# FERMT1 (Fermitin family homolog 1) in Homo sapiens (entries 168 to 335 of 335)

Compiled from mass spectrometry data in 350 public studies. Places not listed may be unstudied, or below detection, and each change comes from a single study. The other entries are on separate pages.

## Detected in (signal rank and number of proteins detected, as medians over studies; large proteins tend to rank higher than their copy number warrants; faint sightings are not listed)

- HEK293 cells | #3900 of 7900 (4 studies, 2700 to 5800)
- MDA-MB-231 cells | #3500 of 6400 (7 studies, 3400 to 6000)
- intestinal organoid monolayers (Homo sapiens with microbial community) | #3500 of 6300 (1 study)
- kidney tubular epithelial cells | #4200 of 9200 (1 study)
- A375 cells | #3600 of 6800 (7 studies, 1600 to 4600)
- iPSC-derived cardiomyocytes | #3500 of 6200 (3 studies, 2600 to 6200)
- LNCaP cells | #3700 of 6700 (3 studies, 3100 to 4400)
- LM2 cells | #3800 of 7400 (1 study)
- MM.1S cells | #3900 of 7600 (2 studies, 3700 to 4100)
- Flp-In T-REx 293 cells | #4100 of 8300 (1 study)
- SH-SY5Y cells | #4300 of 9200 (2 studies, 2900 to 5800)
- A549 cells (Homo sapiens with Influenza A virus) | #4300 of 8800 (2 studies, 3500 to 5000)
- cultured cancer cells | #4100 of 8300 (1 study)
- KCNR cells | #4300 of 8700 (1 study)
- fibroblasts (Homo sapiens with Murine respirovirus) | #3900 of 7300 (1 study)
- pancreatic tumor | #4200 of 8200 (2 studies, 3800 to 4600)
- LM3 cells | #3400 of 5300 (1 study)
- fibroblasts | #4000 of 7300 (1 study)
- HCT-15 cells | #3600 of 5900 (2 studies, 3200 to 4000)
- DLD-1 cells | #4400 of 8900 (3 studies, 2200 to 4700)
- cardiac organoids | #3900 of 6600 (1 study)
- jejunal enteroids | #3900 of 6700 (1 study)
- OPM-2 cells | #4300 of 8100 (1 study)
- HT-1080 cells | #4400 of 8500 (2 studies, 4100 to 4800)
- lymphoma cell lines | #4600 of 9100 (1 study)
- BLM cells | #4300 of 7700 (1 study)
- H441 cells | #4300 of 7700 (2 studies, 4000 to 4600)
- PANC-1 cells | #4600 of 8600 (1 study)
- 1321N1 cells | #5100 of 11000 (1 study)
- Caco-2 cells (Homo sapiens with Severe acute respiratory syndrome coronavirus 2) | #3900 of 6300 (2 studies, 2900 to 5000)
- HUVEC-CS cells | #3800 of 5900 (1 study)
- Huh7 cells | #4400 of 7700 (4 studies, 2400 to 6500)
- embryonic stem cells | #4300 of 7200 (3 studies, 4000 to 4800)
- GAMG cells | #4100 of 6600 (1 study)
- foreskin fibroblasts | #4800 of 9000 (1 study)
- A549 cells (Homo sapiens with Human adenovirus C serotype 5) | #3900 of 5600 (1 study)
- exocrine pancreas parenchyma | #4000 of 5900 (1 study)
- osteoblasts | #4400 of 7100 (1 study)
- Calu-3 cells | #4500 of 7400 (2 studies, 4000 to 5100)
- PEO1 cells | #4200 of 6300 (1 study)
- MDA-MB-468 cells | #5600 of 11000 (1 study)
- induced pluripotent stem cells | #4700 of 7800 (7 studies, 1800 to 5800)
- MAST109 cells | #5100 of 8700 (1 study)
- lung | #5600 of 9800 (2 studies, 4900 to 6200)
- QBI-293 cells | #4700 of 7000 (1 study)
- MFM223 and MDA-MB-231 cells | #4700 of 6900 (1 study)
- EBC-1 cells | #4800 of 7100 (1 study)
- HFFF-TERT fibroblasts (Homo sapiens with human cytomegalovirus) | #4900 of 7300 (1 study)
- KYSE-270 cells | #5200 of 8300 (1 study)
- 22Rv1 cells | #4900 of 7300 (1 study)
- MCF-7 cells | #5000 of 7500 (2 studies, 4700 to 5300)
- NCI-H660 cells | #6100 of 9500 (1 study)
- NCI-H929 cells | #5900 of 8500 (1 study)

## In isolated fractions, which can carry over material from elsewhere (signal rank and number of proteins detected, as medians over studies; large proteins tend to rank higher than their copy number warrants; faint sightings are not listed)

- DOK cells, migrasomes | #320 of 2300 (1 study)
- keratinocytes, integrin adhesion complexes | #360 of 1500 (1 study)
- RT4 cells, amyloid fraction | #350 of 1300 (1 study)

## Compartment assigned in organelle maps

- cytosol | NCI-H2009 cells, NCI-H727 cells, SGBS preadipocytes
- nucleus (UniProt gives cytoplasm and cytoskeleton) | U2OS cells

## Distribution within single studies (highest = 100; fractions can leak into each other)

- pleura cancer cell lines 100, large intestine cancer cell lines 79, upper aerodigestive tract cancer cell lines 76, stomach cancer cell lines 65, down to skin cancer cell lines 17
- HCC1937 cells 100, HCC1954 cells 85, HCC1569 cells 46, HCC1187 cells 43, down to SK-BR-3 cells 19
- SUM149PT cells 100, HCC38 cells 85, BT-20 cells 68, HCC1143 cells 44, down to MCF7 cells 19
- HCC2157 cells 100, HCC1937 cells 56, BT-549 cells 44, MDA-MB-468 cells 40, down to SUM185PE cells 25
- RKO cells 100, HT-29 cells 45, induced pluripotent stem cells 20
- embryonic stem cells 100, foreskin fibroblasts 87, embryoid bodies 57
- RPMI-7951 cells 100, A375 cells 50, SK-MEL-3 cells 33, G-361 cells 31, down to SK-MEL-1 cells 16
- HAL-01 cells 100, RCH-ACV cells 89, NALL-1 cells 87, MHH-CALL-3 cells 83, down to COG-LL-394h cells 9
- HCT116 cells 100, U2OS cells 18, HEK293T cells 6, RPE1 cells 4
- HepG2 cells 100, HuH-1 cells 82, HuH-6 cells 71, SNU-182 cells 34, down to PLC/PRF/5 cells 19
- NCI-H1975 cells 100, SK-MEL-147 cells 85, A431 cells 83, BLM cells 65, down to LPS141 cells 30
- AsPC-1 cells 100, HPAC cells 92, SW1990 cells 61, MIA PaCa-2 cells 12, down to Panc 10.05 cells 8
- RKO cells 100, HepG2 cells 69, A549 cells 54, LNCaP cells 40, down to Jurkat cells 4
- HepG2 cells 100, HuH-1 cells 82, Huh-6 cells 72, SNU-182 cells 34, down to PH5CH-LTm cells 17

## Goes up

- human A375 melanoma cells | auranofin vs untreated control | 1.9x (n=3)
- human A375 melanoma cells | TYW2 knockout vs wild type | 1.9x (n=6)
- human A375 melanoma cells | riboflavin-deficient vs 1 µM riboflavin medium, 96 h | 1.5x (n=5)
- human A375 melanoma cells | riboflavin-deficient vs 1 µM riboflavin medium, 144 h | 2x (n=5)
- BRAF-inhibitor-resistant human A375R melanoma cells selected with PLX4032 vs human A375 melanoma cells | BRAF-inhibitor-resistant A375R vs parental A375, both DMSO-treated | 1.6x (n=4)
- extracellular vesicles isolated from the interstitium of human colon tissue | colon tumour vs non-tumour mucosa | 3x (n=10)
- formalin-fixed paraffin-embedded tissue from colorectal cancer patients | primary colorectal cancer tumour vs normal colon tissue | 1.9x (n=16)
- colon tissue of patients with metastatic colorectal cancer | primary colorectal carcinoma vs normal adjacent mucosa | 2.5x (n=4)
- colon tissue from colorectal cancer patients | colorectal cancer tumor vs adjacent normal tissue | 2x (n=45)
- colorectal adenocarcinoma tissue of colorectal cancer patients vs colonic mucosa of colorectal cancer patients | colorectal adenocarcinoma vs matched benign colonic mucosa | 1.9x (n=15)
- microdissected parenchymal regions of pancreas from pancreatic ductal adenocarcinoma patients | neoplastic parenchyma vs histologically healthy acinar parenchyma | 2.7x (n=9)
- human HaCaT keratinocyte cell line | conditioned medium from UVA-irradiated NHEK vs from non-irradiated NHEK | 1.8x (n=7)
- human HAP1 cells | IFNα2a vs untreated, in USP18 knockout | 2x (n=3)
- human HCCLM3 hepatocellular carcinoma cells | TGFB1 (10 ng/mL, 48 h) vs untreated | 1.8x (n=3)
- human HEK293 wild-type cells | hypoxia (1% O2, 1 week) vs normoxia (21% O2) | 1.7x (n=3)
- human induced pluripotent stem cells 201B7 vs human dermal fibroblasts HDF1388 in culture | iPSC 201B7 vs parental dermal fibroblasts | quantified only in iPSC (n=3)
- human iPSC-derived cardiomyocytes | day 60 vs day 5 of maturation, cTnC D65A mutant | 1.6x (n=3)
- human induced pluripotent stem cells differentiated into keratinocytes in culture | day 17 of differentiation vs day 0 | 4.8x (n=5)
- human induced pluripotent stem cells differentiated into keratinocytes in culture | passage 0 vs day 17 of differentiation | 1.5x (n=5)
- human JMSU1 bladder cancer cells | erdafitinib-resistant vs parental | 3.1x (n=3)
- human K029A melanoma cells | pitavastatin (24 h) vs DMSO, in BRAF-inhibitor resistant cells | 1.3x (n=3)
- human K029A melanoma cells | chronic BRAF-inhibitor resistant vs parental, both DMSO-treated | 7.8x (n=3)
- chronically BRAF-inhibitor adapted human K029A melanoma cells | pitavastatin (24 h) vs DMSO, in LacZ-expressing cells | 1.5x (n=3)
- liver tissue of patients with metastatic colorectal cancer vs colon tissue of patients with metastatic colorectal cancer | liver metastasis vs normal adjacent colon mucosa | 3.1x (n=4)
- early-stage non-small cell lung cancer tumours | squamous cell carcinoma vs adenocarcinoma | 1.9x (n=32)
- human MCF10A cells | TGF-β1 (10 days) vs untreated | 2x (n=2)
- human NCI-H2030 lung cancer cells | CDS2 knockout vs control sgRNA | 1.5x (n=4)
- human PANC-1 pancreatic cancer cells | RMC-7977 (168 h) vs DMSO | 1.6x (n=3)
- pancreatic cells differentiated in vitro from human embryonic stem cell line HUES8 | day 59 duct-like organoids vs day 13 pancreatic progenitors | 1.8x (n=3)
- full-thickness skin biopsies from leg wounds of healthy older adults | 2 days after wounding vs 1 day after wounding | 1.6x (n=14)

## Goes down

- human 22Rv1 prostate cancer cells vs human RWPE-1 benign prostate epithelial cells | 22Rv1 prostate cancer cells vs benign RWPE-1 cells, both in MEM | 3.4x (n=3)
- adrenal gland tissue from children | adrenocortical tumour vs normal adrenal tissue | 2.1x (n=32)
- chromatin fraction of human BLaER1 cells | 24 h after induction vs uninduced, both DMSO vehicle | 2x (n=3)
- human BT-549 breast cancer cells vs human MCF-10A breast epithelial cells | BT-549 triple-negative breast cancer cells vs non-tumorigenic MCF-10A cells | 6.1x (n=9)
- human colorectal cancer patient-derived organoid cells | IKKα knockout vs wild type | 1.6x (n=3)
- colorectal carcinoma tissue vs colorectal adenoma tissue | colorectal cancer vs adenoma | 1.5x (n=30)
- embryoid bodies differentiated from human hi12 iPSCs vs human hi12 induced pluripotent stem cells | embryoid bodies vs iPSCs | 3.1x (n=3)
- embryoid bodies differentiated from human H9 embryonic stem cells vs human H9 embryonic stem cells | embryoid body differentiation vs undifferentiated stem cells | 1.8x (n=3)
- human HCC827 lung adenocarcinoma cells | gefitinib-resistant HCC827/GR vs parental HCC827 | 1.8x (n=3)
- human HCT116 colorectal cancer cells | CSC-enriched spheroids in serum-free 3D culture vs adherent parental cells in serum-containing medium | 1.7x (n=3)
- human HepG2 cells | simvastatin (25 µM, 48 h) vs vehicle control | quantified only in control (n=3, technical repeats)
- human HT-1080 cells | PSTK knockout vs wild type | 1.9x (n=5)
- human HT-1080 cells | PSTK knockout vs wild type, both treated with BSO | 1.8x (n=5)
- human HT-29 colorectal adenocarcinoma cells | 50 µM mitragynine (24 h) vs DMSO vehicle | 1.7x (n=5)
- induced hepatocytes differentiated from human iPSCs in culture vs human induced pluripotent stem cells | induced hepatocytes vs iPSCs, both control | quantified only in iPSC control (n=5)
- human hiPSC-derived Ngn2-induced neurons vs human hiPSCs | Ngn2-induced neurons (18 days) vs hiPSCs | 15x (n=2)
- H9 human embryonic stem cells differentiating into induced neurons by NGN2 induction | day 2 vs day 0 of neuronal differentiation | 2x (n=2)
- H9 human embryonic stem cells differentiating into induced neurons by NGN2 induction | day 4 vs day 0 of neuronal differentiation | 3.1x (n=2)
- H9 human embryonic stem cells differentiating into induced neurons by NGN2 induction | day 6 vs day 0 of neuronal differentiation | 4.1x (n=2)
- H9 human embryonic stem cells differentiating into induced neurons by NGN2 induction | day 8 vs day 0 of neuronal differentiation | 3.8x (n=2); this study has 2 more such comparisons
- human iPSC-derived cells carrying doxycycline-inducible NGN2, cultured feeder-free | day 7 of neuronal induction vs undifferentiated iPSCs | quantified only in iPSC (n=3)
- human KOLF2.1J iPSCs differentiated into neurons in culture | day 3 of neuronal differentiation vs undifferentiated iPSCs | 12x (n=5)
- human KOLF2.1J iPSCs differentiated into neurons in culture | day 7 of neuronal differentiation vs undifferentiated iPSCs | 11x (n=5)
- human KOLF2.1J iPSCs differentiated into neurons in culture | day 10 of neuronal differentiation vs undifferentiated iPSCs | quantified only in day 0 (n=5)
- human KOLF2.1J iPSCs differentiated into neurons in culture | day 14 of neuronal differentiation vs undifferentiated iPSCs | quantified only in day 0 (n=5); this study has 2 more such comparisons
- human K029A melanoma cells | pitavastatin plus GGPP vs pitavastatin alone, in BRAF-inhibitor resistant cells | 1.3x (n=3)
- human LNCaP prostate cancer cells vs human RWPE-1 benign prostate epithelial cells | LNCaP prostate cancer cells vs benign RWPE-1 cells, both in MEM | 2.2x (n=3)
- human LNCaP cells grown in charcoal-stripped serum medium | 10 nM R1881 vs ethanol vehicle | 2.9x (n=3)
- early-stage non-small cell lung cancer tumours | large cell neuroendocrine carcinoma vs adenocarcinoma | 1.3x (n=10)
- human MCF7 breast cancer cells | long-term estrogen-deprived (LTED) vs parental, both serum-starved and unstimulated | 6.1x (n=3)
- human MCF7 breast cancer cells | long-term estrogen deprivation vs parental regular medium | 5.9x (n=3)
- human MDA-MB-231 breast cancer cells vs human MCF-10A breast epithelial cells | MDA-MB-231 triple-negative breast cancer cells vs non-tumorigenic MCF-10A cells | 5.5x (n=9)
- extracellular vesicles secreted by human MOLM-14 acute myeloid leukemia cells | 10 nM crenolanib plus 50 nM HPI-1 vs DMSO control | 1.3x (n=3)
- human OE33 oesophageal adenocarcinoma cells | radioresistant OE33R vs parental radiosensitive OE33P | 1.6x (n=4)
- human PaTu-8902 pancreatic cancer cells | 5 uM brequinar (24 h) vs DMSO | 1.5x (n=3)
- human ReNcell neural stem cells differentiated into neurons | day 3 vs day 0 of neuronal induction, 2D culture | 1.6x (n=2)
- human ReNcell neural stem cells differentiated into neurons | day 8 vs day 0 of neuronal induction, 2D culture | 1.7x (n=2)
- human ReNcell neural stem cells differentiated into neurons | day 18 vs day 0 of neuronal induction, 2D culture | 1.4x (n=2)
- human SK-ES-1 Ewing sarcoma cells with doxycycline-inducible EWSR1-FLI1 shRNA | doxycycline-induced EWSR1-FLI1 knockdown vs untreated | 1.6x (n=3)
- human U251 glioblastoma cells under continuous temozolomide treatment | temozolomide for 21 days vs untreated | 1.6x (n=5)

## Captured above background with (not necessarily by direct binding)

- PhastID proximity-labeling streptavidin pull-downs from human A549 cells | wild-type KRAS PhastID pull-down vs no-bait control | 43x (n=3)
- PhastID proximity-labeling streptavidin pull-downs from human A549 cells | KRAS G12C PhastID pull-down vs no-bait control | 34x (n=3)
- PhastID proximity-labeling streptavidin pull-downs from human A549 cells | KRAS G12D PhastID pull-down vs no-bait control | 18x (n=3)
- streptavidin pull-downs of biotinylated proteins from CD9-knockout human A549 lung epithelial cells | CD9-TurboID vs cytosolic TurboID, 30 min biotin | quantified only in CD9 uninfected 30 min (n=3)
- streptavidin pull-downs of biotinylated proteins from CD9-knockout human A549 lung epithelial cells | CD9-TurboID vs cytosolic TurboID, 60 min biotin | 20x (n=3)

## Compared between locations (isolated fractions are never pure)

- Homo sapiens | cancer-associated fibroblasts vs cancer cell lines | 8.5x lower (n=3)
- Homo sapiens | cultured fibroblasts vs cultured keratinocytes | quantified only in keratinocytes (n=5)
- conditioned medium of human DiFi colorectal cancer cells | exomeres vs extracellular vesicle pellet, 2D culture | 5.5x lower (n=3)
- conditioned medium of human DiFi colorectal cancer cells | supermeres vs extracellular vesicle pellet, 2D culture | 27x lower (n=3)
- conditioned medium of human DiFi colorectal cancer cells | supermeres vs extracellular vesicle pellet, 3D culture | quantified only in EV pellet 3D (n=3)
- conditioned medium of human DiFi colorectal cancer cells grown in a 3D hollow-fiber bioreactor | heavy EVs vs small EVs | 22x lower (n=4)
- conditioned medium of human DiFi colorectal cancer cells grown in a 3D hollow-fiber bioreactor | non-vesicular fraction vs small EVs | quantified only in Small EVs (n=4)
- Homo sapiens | HepG2 cells vs PH5CH hepatocytes | 4.5x higher (n=3)
- Homo sapiens | HT-29 cells vs iPSCs | 2.3x higher (n=3)
- Homo sapiens | ductal organoids vs exocrine tissue | 2.6x higher (n=2)
- Homo sapiens | RKO cells vs iPSCs | 4.9x higher (n=3)
- human SW620 colorectal cancer cells | small extracellular vesicles vs cell lysate | quantified only in SW620 sEV (n=3)
- human SW620 colorectal cancer cells | large extracellular vesicles vs cell lysate | quantified only in SW620 lEV (n=3)
- human SW620 colorectal cancer cells | small membrane-bound remnants vs cell lysate | quantified only in SW620 sMB-R (n=3)
- Homo sapiens trophectoderm stem cells | extracellular vesicles vs whole cell lysate | quantified only in EVs (n=6)

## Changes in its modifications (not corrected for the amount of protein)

- S170 phosphorylation (Q9BQL6): human HaCaT cells | 10% serum (10 min) vs untreated | 380x lower (n=4)
- S170 phosphorylation (Q9BQL6): human OVCAR5 ovarian cancer cells | cisplatin for 24 h vs untreated, V5-CT45 cells | 2.1x lower (n=4)
- S179 phosphorylation (Q9BQL6): human HaCaT cells | 10% serum (10 min) vs untreated | 190x higher (n=4)
- S179 phosphorylation (Q9BQL6): human OVCAR5 ovarian cancer cells | cisplatin for 24 h vs untreated, V5-CT45 cells | 2x lower (n=4)
- S361 phosphorylation (Q9BQL6): human HCT116 cells | Salmonella infection (30 min) vs uninfected | 1.8x higher (n=3)
- S361 phosphorylation (Q9BQL6): human HCT116 cells | Salmonella infection for 2 h vs 30 min | 1.9x lower (n=3)